Anks1a (Ankyrin repeat and SAM domain-containing protein 1A), Mus musculus [P59672]

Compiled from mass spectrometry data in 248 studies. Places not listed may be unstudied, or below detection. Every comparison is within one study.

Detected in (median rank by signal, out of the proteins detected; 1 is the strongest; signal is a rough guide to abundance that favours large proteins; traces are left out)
  glomeruli | #1700 of 9700 (1 study)
  liver sinusoidal endothelial cells | #1600 of 6500 (1 study)
  nucleus pulposus | #1400 of 4300 (1 study)
  Hoxb8 progenitor cells | #1500 of 4800 (1 study)
  liver endothelial cells | #1400 of 4100 (1 study)
  cecal submucosal edema | #1100 of 2100 (1 study)
  mini-oocytes | #1900 of 6000 (1 study)
  Hoxb8-FL cells | #1200 of 2600 (1 study)
  embryo head | #2100 of 7400 (1 study)
  MH22a cells | #2200 of 6300 (1 study)
  intestinal crypts | #1700 of 4100 (1 study)
  blood progenitor cells | #2500 of 8300 (1 study)
  mast cells | #2300 of 6600 (1 study)
  embryonic cerebral cortex | #2200 of 6200 (2 studies, 1600 to 2800)
  MIN6 cells | #2600 of 8300 (1 study)
  mammary tumor cells | #1500 of 2700 (1 study)
  epididymal white adipose tissue | #2300 of 6100 (2 studies)
  heart left ventricle | #2200 of 5000 (3 studies, 1400 to 2200)
  sciatic nerve | #2300 of 5500 (6 studies, 790 to 3100)
  left ventricle | #2200 of 4900 (4 studies, 1800 to 2600)
  right ventricle | #2200 of 4900 (3 studies, 1800 to 2600)
  adipose tissue | #2600 of 6500 (1 study)
  heart | #2200 of 4800 (15 studies, middle half 1800 to 2600)
  forebrain | #2800 of 7600 (1 study)
  brain endothelial cells | #2400 of 5500 (3 studies, 2400 to 2900)
  lung | #2600 of 6300 (11 studies, middle half 2200 to 3000)
  full-grown oocytes | #2200 of 4200 (1 study)
  podocytes | #2900 of 7400 (1 study)
  glomerulus | #2700 of 6300 (3 studies, 1700 to 2800)
  kidney glomerulus | #3200 of 8800 (1 study)
  skeletal muscle | #3000 of 7500 (2 studies, 1900 to 4000)
  right atrium | #2500 of 5500 (2 studies, 1800 to 3300)
  subcutaneous white adipose tissue | #2700 of 6100 (3 studies, 2400 to 3600)
  ML-1 cells | #2900 of 7000 (1 study)
  visceral adipose tissue | #2800 of 6300 (2 studies, 2200 to 3300)
  AML cells | #2600 of 5600 (1 study)
  subcutaneous adipose tissue | #2800 of 6200 (2 studies, 2200 to 3400)
  left atrium | #2600 of 5300 (2 studies, 2000 to 3200)
  soleus muscle | #2500 of 4800 (1 study)
  lung adenocarcinoma cells | #2600 of 5500 (1 study)
  Th2 cells | #3000 of 7200 (1 study)
  brown adipose tissue | #2600 of 5300 (6 studies, 1700 to 4600)
  cortical neurons (Mus musculus with West Nile virus) | #2500 of 4800 (1 study)
  inhibitory forebrain neurons | #2200 of 3800 (1 study)
  primary myoblasts | #2800 of 6000 (1 study)
  olfactory bulb | #2600 of 5200 (2 studies, 2300 to 2900)
  peritoneal macrophages | #3000 of 6800 (1 study)
  LM3 cells | #2800 of 5800 (1 study)
  neocortex | #2700 of 5100 (1 study)
  cortical neurons | #3100 of 6900 (3 studies, 2700 to 3500)
  gonadal white adipocytes | #3200 of 7600 (1 study)
  lung neutrophils | #2400 of 4000 (2 studies, 2300 to 2500)
  peripheral nerve | #2000 of 2900 (1 study)
  naive CD4+ T cells | #2300 of 3800 (1 study)
  bone marrow neutrophils | #2400 of 4200 (1 study)
  midbrain | #2700 of 5100 (1 study)
  E0771 cells | #2900 of 6000 (1 study)
  hematopoietic progenitor cells | #3100 of 6600 (1 study)
  bone marrow-derived macrophages | #3000 of 6400 (4 studies, 1600 to 3700)
  testis | #3400 of 7800 (4 studies, 2900 to 4500)
  glomerular endothelial cells | #2400 of 4000 (1 study)
  cortex | #3200 of 6700 (1 study)
  lung fibroblasts | #3300 of 7100 (1 study)
  BMA3.1A7 cells | #2900 of 5500 (1 study)
  blood myeloid cells | #3000 of 6000 (1 study)
  astrocytes | #3200 of 6800 (2 studies, 2900 to 3600)
  dorsal root ganglion | #3500 of 7900 (3 studies, 3000 to 4700)
  RAW264.7 cells | #3100 of 6200 (1 study)
  aorta | #2600 of 4200 (2 studies, 2300 to 2900)
  pancreatic islets | #3400 of 7200 (4 studies, 2200 to 3500)
  bone marrow monocytes | #2600 of 4100 (1 study)
  neuroblastoma tumor | #3700 of 8200 (2 studies, 3600 to 3700)
  immortalized bone marrow-derived macrophages | #3000 of 5400 (2 studies, 2200 to 3700)
  mIMCD3 cells | #3000 of 5400 (1 study)
  peritoneal mast cells | #2800 of 4700 (1 study)
  intestine | #3600 of 7800 (2 studies, 2700 to 4600)
  gonadal adipose tissue | #3300 of 6400 (1 study)
  ovary | #3700 of 7900 (1 study)
  spleen | #3700 of 7900 (6 studies, 2300 to 4900)
  fetal liver HSPCs | #2600 of 3800 (1 study)
  activated CD4+ T cells | #2800 of 4400 (1 study)
  colon epithelial cells | #3700 of 7300 (2 studies, 3200 to 4100)
  retina | #3400 of 6100 (5 studies, 2000 to 3700)
  cultured hippocampal neurons | #2900 of 4400 (1 study)
  diaphragm | #3400 of 6100 (1 study)
  preosteoclasts | #3200 of 5600 (1 study)
  cerebellum | #3600 of 6900 (3 studies, 1900 to 4800)
  Th17 cells | #3400 of 6000 (1 study)
  striatum | #3400 of 6100 (4 studies, 1000 to 5100)
  paw skin | #3700 of 6900 (2 studies)
  iKras PDAC cells | #3200 of 5100 (1 study)
  bEnd.3 cells | #3300 of 5300 (2 studies, 2700 to 3800)
  embryo | #3300 of 5400 (2 studies, 2900 to 3700)
  dentate gyrus | #3100 of 4700 (1 study)
  cerebral cortex | #3900 of 7500 (2 studies, 3600 to 4200)
  liver | #3800 of 7000 (19 studies, middle half 3600 to 4200)
  thymus | #4000 of 7900 (2 studies, 3500 to 4500)
  peritoneal exudate cells | #3100 of 4700 (1 study)
  late 1-cell embryo | #3300 of 5200 (2 studies, 3100 to 3600)
  kidney | #3600 of 6000 (9 studies, middle half 1400 to 4000)
  splenic red pulp macrophages | #3700 of 6400 (1 study)
  NIH-3T3 cells | #3500 of 5700 (1 study)
  brain | #4100 of 7700 (8 studies, middle half 3100 to 5200)
  late 2-cell embryo | #3400 of 5200 (2 studies, 3200 to 3500)
  J774A.1 cells | #3600 of 5900 (1 study)
  embryonic stem cells | #3900 of 6800 (8 studies, middle half 3300 to 4300)
  round spermatids | #4000 of 7000 (1 study)
  stomach | #4200 of 7700 (3 studies, 4100 to 4200)
  MutuDC cells | #3900 of 6400 (1 study)
  cultured microglia | #4100 of 7000 (1 study)
  head | #3700 of 5800 (1 study)
  small intestine | #3800 of 6000 (2 studies, 3200 to 4400)
  hippocampus | #4100 of 6800 (5 studies, 3200 to 4500)
  spinal cord macrophages | #4500 of 8400 (1 study)
  hippocampal neurons | #4200 of 7300 (2 studies)
  muscle stem cells | #4100 of 6900 (1 study)
  femur | #3900 of 6200 (1 study)
  hepatoma cells | #4700 of 8600 (1 study)
  CD4+ T cells | #4300 of 7100 (2 studies, 3900 to 4600)
  large intestine | #4300 of 7300 (1 study)
  lymph node T cells | #4200 of 7000 (1 study)
  colon | #4800 of 8800 (3 studies, 2000 to 5100)
  primary neurons | #4900 of 9200 (1 study)
  microglia | #4100 of 6300 (7 studies, 3100 to 4900)
  embryonic fibroblasts | #4200 of 6700 (7 studies, 3400 to 6100)
  kidney tubules | #4200 of 6600 (1 study)
  pancreas | #4600 of 7400 (2 studies, 4100 to 5000)
  cortical astrocytes | #4400 of 6500 (1 study)
  T cells | #4500 of 6800 (2 studies, 4100 to 4800)
  CD8+ T cells | #4500 of 6800 (4 studies, 4200 to 5000)
  bone marrow | #4800 of 7600 (2 studies, 3900 to 5700)
  spermatogonia | #4700 of 7300 (1 study)
  spermatocytes | #4600 of 7000 (1 study)
  Hepa 1-6 cells | #5000 of 7800 (1 study)
  IMG microglial cells | #5200 of 7800 (2 studies, 4700 to 5800)
  thoracic aorta | #5400 of 7900 (1 study)

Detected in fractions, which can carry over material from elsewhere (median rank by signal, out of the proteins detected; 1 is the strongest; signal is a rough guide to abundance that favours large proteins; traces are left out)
  bone marrow, cytoplasm | #2000 of 7300 (1 study)

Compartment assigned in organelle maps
  cytoplasm | liver

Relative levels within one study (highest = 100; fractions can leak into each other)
  sciatic nerve 100, paw skin 52, dorsal root ganglion 36, dorsal spinal cord 35
  fractions of neural stem cells: whole 100, cytosol 75, nucleus 44
  olfactory bulb 100, cerebellum 62, tectum 50, striatum 47, down to frontal cortex 46

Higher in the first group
  mouse embryonic stem cell-derived gastruloids; 96 h vs 0 h: 1.5× (n=3)
  mouse embryonic stem cell-derived gastruloids; 120 h vs 0 h: 1.5× (n=3)
  mouse kidney medullary (KM) cells; ethanol vs untreated, in wild-type cells: quantified only in WT EtOH (n=3)
  whole lenses of postnatal day 30 C57BL/6J mice vs whole lenses of postnatal day 1 C57BL/6J mice; postnatal day 30 vs postnatal day 1, wild type: 1.9× (n=3)
  cytoplasmic fraction of livers from 3-month-old C57BL/6 mice; hepatocyte-specific Atg7 knockout vs control: 2.9×
  cytoplasmic fraction of livers from 3-month-old C57BL/6 mice; hepatocyte Atg7 knockout with p62 S351A vs control: 2.1×
  mouse macrophages in culture; Neisseria OMVs (50 µg/mL, 24 h) vs PBS: 1.5× (n=3)
  oocyte-like cells (mini-oocytes) induced in culture from mouse embryonic stem cells vs fully grown oocytes collected from ovaries of mice; 4F mini-oocytes (day 21) vs in vivo fully grown oocytes: 1.7× (n=3)
  oocyte-like cells (mini-oocytes) induced in culture from mouse embryonic stem cells vs fully grown oocytes collected from ovaries of mice; 8F mini-oocytes (day 21) vs in vivo fully grown oocytes: 1.6× (n=3)
  pancreatic islets of female mice; beta-cell Vps41 knockout vs floxed control: 1.7× (n=3)
  primary hepatocytes isolated from liver of adult male C57BL/6NTac mice and 2D-cultured vs liver of adult male C57BL/6NTac mice; 24 h 2D culture of primary hepatocytes vs whole liver: quantified only in Cultured 24 h (n=8)
  quadriceps muscle of young mice; voluntary wheel running vs sedentary, female mice at ZT16: 2.3× (n=3)
  sorted male germ cells from mouse testis; zygotene vs leptotene spermatocytes: 1.8× (n=3)
  testes of adult mice; Mov10l1 conditional knockout vs littermate control: 2.3× (n=5)

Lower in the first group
  primary B cells from mouse lymph nodes; activated vs naive: 2.4× (n=3)
  B cells purified from lymph nodes of adult C57BL/6 mice; anti-IgM + anti-CD40 (40 h) vs naive: 2× (n=3)
  B cells purified from lymph nodes of adult C57BL/6 mice; anti-IgM + anti-CD40 + IL-4 (40 h) vs naive: 1.7× (n=3)
  brain of C57BL/6J mice; 4 weeks vs 1 week of age: 1.6× (n=9)
  interscapular brown adipose tissue of mice; high-fat diet vs normal chow diet: 1.4× (n=4)
  EpCAM+ colonic epithelial cells sorted from distal colon of C57BL/6 mice; wild-type C. rodentium-attached cells (6 dpi) vs uninfected: 1.3× (n=3)
  mouse embryonic fibroblasts and early iPSC colonies during reprogramming with Yamanaka factors; CYLD-deficient vs wild-type, day 3 of reprogramming: 1.6× (n=3)
  mouse embryonic fibroblasts and early iPSC colonies during reprogramming with Yamanaka factors; CYLD-deficient vs wild-type, day 4 of reprogramming: 1.9× (n=3)
  medium conditioned for 24 h by gonadal white adipose tissue adipocytes from high-fat-diet-fed mice; medium from Atg7 knockout adipocytes vs medium from wild type adipocytes, both on high-fat diet: 1.8× (n=4)
  heart tissue of mice; heterozygous Chchd10 mutant knock-in vs wild type: 1.4× (n=4)
  heart of young mice; cardiac-specific Cox10 knockout vs wild type: 1.4× (n=5)
  neutrophils differentiated from mouse Hoxb8 cells for 4 days vs mouse Hoxb8 cell-derived progenitors, before differentiation; day 4 neutrophils vs day 0 progenitors, control cells: 2.7× (n=3)
  immortalized mouse macrophages (wild type); LPS (6 h) vs untreated: 2.4× (n=3)
  livers of adult female mice after 24 h fasting; hepatocyte Tsc1 knockout with RagA GTP vs wild type: 1.5× (n=4)
  CD11b-positive microglia isolated from cerebrum of mice; APP NL-G-F knock-in vs wild type, 12 months old: 1.5× (n=3)

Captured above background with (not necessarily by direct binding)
  streptavidin pull-downs of biotinylated proteins from cortex of adult mice with astrocyte-specific AAV expression; astrocyte TurboID pull-down vs tdTomato control pull-down, both PBS-injected: 4.9× (n=3)
  streptavidin pull-downs of BirA*-fusion proximity labeling in mouse embryonic fibroblasts (MEFs); BirA*-Roquin-1 pull-down vs BirA* alone: 6.1× (n=4)
  biotinylated proteins captured from hippocampal CA1 pyramidal neurons of mice; PSD95 intrabody-TurboID vs control TurboID, wild-type mice, 1 month: 5.8× (n=4)
  biotinylated proteins captured from hippocampal CA1 pyramidal neurons of mice; PSD95 intrabody-TurboID vs control TurboID, AppNL-G-F mice, 1 month: 5.8× (n=4)
  biotinylated proteins captured from hippocampal CA1 pyramidal neurons of mice; PSD95 intrabody-TurboID vs control TurboID, wild-type mice, 6 months: 4.4× (n=4)
  biotinylated proteins captured from hippocampal CA1 pyramidal neurons of mice; PSD95 intrabody-TurboID vs control TurboID, AppNL-G-F mice, 6 months: 4.6× (n=4); this study has 3 more such comparisons
  streptavidin pull-downs of biotinylated proteins from mouse im-PSC-C2 pancreatic fibroblasts; BirA*-GIT1 proximity labelling vs BirA* alone: quantified only in GIT1 bait (n=3)
  streptavidin pull-downs of biotinylated proteins from mouse im-PSC-C2 pancreatic fibroblasts; BirA*-LPP proximity labelling vs BirA* alone: quantified only in LPP bait (n=3)
  streptavidin pull-downs of biotinylated proteins from mouse im-PSC-C2 pancreatic fibroblasts; BirA*-β-Pix proximity labelling vs BirA* control: quantified only in β-Pix bait (n=3)
  streptavidin pull-downs of biotinylated proteins from mouse im-PSC-C2 pancreatic fibroblasts; BirA*-α-parvin proximity labelling vs BirA* control: quantified only in α-Parvin bait (n=3); this study has 2 more such comparisons
  streptavidin pull-downs from somatosensory cortex of Tlx3-Cre mice (layer 5 IT neurons); PSD-targeted TurboID vs cytoplasmic TurboID: 4.8× (n=3)

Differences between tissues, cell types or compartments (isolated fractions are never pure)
  Mus musculus; brain capillary fraction vs whole brain lysate: 2.1× lower (n=4)
  Mus musculus; isolated brain endothelial cells vs full brain tissue: 44× higher (n=4)
  Mus musculus nuclear extract; kidney vs liver, ZT7: 1.6× higher (n=3)
  Mus musculus nuclear extract; kidney vs liver, ZT10: 1.9× higher (n=3)
  Mus musculus nuclear extract; lung vs liver, ZT7: 2.7× higher (n=3)
  Mus musculus nuclear extract; lung vs liver, ZT10: 3.4× higher (n=3)
  Mus musculus; mesangial cells vs endothelial cells: 2.3× lower (n=5)
  mouse neural stem cells; nucleus vs whole cell input: 2.2× lower (n=4)
  mouse neural stem cells; nucleus vs cytosol: 1.7× lower (n=4)
  heart tissue of mice; right atrium vs right ventricle: 1.8× lower (n=3)

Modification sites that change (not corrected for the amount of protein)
  S461 phosphorylation (P59672): 3T3-L1 adipocytes differentiated in culture from fibroblasts; BCNU and auranofin (2 h) vs untreated, both stimulated with insulin: 2.3× higher (n=4)
  S461 phosphorylation (P59672): 3T3-L1 adipocytes differentiated in culture from fibroblasts; insulin stimulation vs no insulin, both untreated: 13× higher (n=4)
  S461 phosphorylation (P59672): mouse 3T3-L1 adipocytes differentiated in culture; insulin (100 nM, 10 min) vs no insulin, in control cells: quantified only in control insulin (n=6)
  S461 phosphorylation (P59672): mouse 3T3-L1 adipocytes differentiated in culture; insulin (100 nM, 10 min) vs no insulin, in dexamethasone-treated cells: quantified only in dex insulin (n=4)
  S461 phosphorylation (P59672): mouse 3T3-L1 adipocytes differentiated in culture; insulin (100 nM, 10 min) vs no insulin, in MPQ-treated cells: quantified only in MPQ insulin (n=4)
  S461 phosphorylation (P59672): mouse 3T3-L1 adipocytes differentiated in culture; antimycin A vs untreated, both insulin-stimulated: 1.7× lower (n=4)
  S461 phosphorylation (P59672): ULK1/ULK2 double knockout mouse embryonic fibroblasts; HBSS starvation (1 h) vs fed DMEM, in ULK1-re-expressing cells: 2.1× lower (n=5)
  S636 phosphorylation (P59672): ULK1/ULK2 double knockout mouse embryonic fibroblasts; HBSS starvation (1 h) vs fed DMEM, in ULK1-re-expressing cells: 1.8× lower (n=5)
  S636 phosphorylation (P59672): Erk1-knockout, Erk2-null mouse embryonic stem cells expressing analogue-sensitive Erk2 Q103A and inducible cRAF-ErT2; 4OHT induction of cRAF-ErT2 (2 h) vs non-induced, both with DMSO: 1.6× lower (n=3)
  S640 phosphorylation (P59672): mouse 3T3-L1 adipocytes differentiated in culture; insulin (100 nM, 10 min) vs no insulin, in dexamethasone-treated cells: 2.3× higher (n=4)
  S644 phosphorylation (P59672): mouse Ba/F3 pro-B cells expressing JAK2; EPO vs untreated, wild-type JAK2: quantified only in WT untreated (n=4)
  S663 phosphorylation (P59672): mouse Ba/F3 pro-B cells expressing JAK2; JAK2 V617F vs wild-type JAK2, both untreated: 1.8× lower (n=4)
  S668 phosphorylation (P59672): mouse 3T3-L1 adipocytes differentiated in culture; dexamethasone vs untreated, both unstimulated: 1.7× lower (n=4)
  S668 phosphorylation (P59672): mouse Ba/F3 pro-B cells expressing JAK2; ruxolitinib and EPO vs EPO alone, wild-type JAK2: 1.7× higher (n=4)
  S679 phosphorylation (P59672): mouse NIH3T3 cell clones stably expressing human Erk1; day 3 vs day 1 after plating, Erk1 R84H: 2.1× higher (n=3)
  S679 phosphorylation (P59672): mouse NIH3T3 cell clones stably expressing human Erk1; day 3 vs day 1 after plating, Erk1 R84S: 2.4× higher (n=3)
  S903 phosphorylation (P59672): mouse 3T3-L1 adipocytes differentiated in culture; insulin (100 nM, 10 min) vs no insulin, in control cells: 1.9× higher (n=6)
  S903 phosphorylation (P59672): mouse 3T3-L1 adipocytes differentiated in culture; insulin (100 nM, 10 min) vs no insulin, in dexamethasone-treated cells: 1.9× higher (n=4)
  S903 phosphorylation (P59672): mouse 3T3-L1 adipocytes differentiated in culture; insulin (100 nM, 10 min) vs no insulin, in TNF-treated cells: 2.2× higher (n=4)
  S903 phosphorylation (P59672): mouse 3T3-L1 adipocytes differentiated in culture; insulin (100 nM, 10 min) vs no insulin, in MPQ-treated cells: 2.4× higher (n=4); this study has 3 more such comparisons
  S903 phosphorylation (P59672): mouse Ba/F3 pro-B cells expressing JAK2 V617F; Ybx1 shRNA knockdown vs non-targeting shRNA: 2× higher (n=4)
  S903 phosphorylation (P59672): ULK1/ULK2 double knockout mouse embryonic fibroblasts; HBSS starvation (1 h) vs fed DMEM, in ULK1-re-expressing cells: 1.8× lower (n=5)
  S903 phosphorylation (P59672): mouse embryonic stem cells (E14TG2a) differentiated towards epiblast-like cells; 72 h of epiblast-like cell induction vs untreated: 2.1× lower (n=4)
  S903 phosphorylation (P59672): mouse NIH3T3 cell clones stably expressing human Erk1; BVD-523 vs no inhibitor, Erk1 R84S, day 3: 2.6× lower (n=3)
  Y472 phosphorylation (P59672): mouse embryonic stem cells (E14TG2a) differentiated towards epiblast-like cells; 30 min of epiblast-like cell induction vs untreated: quantified only in 30 min (n=4)
  Y472 phosphotyrosine (P59672): mouse NMuMG mammary epithelial cells stably expressing the indicated construct; Fgfr2 lacking exon 18 vs full-length Fgfr2: 3× lower (n=3)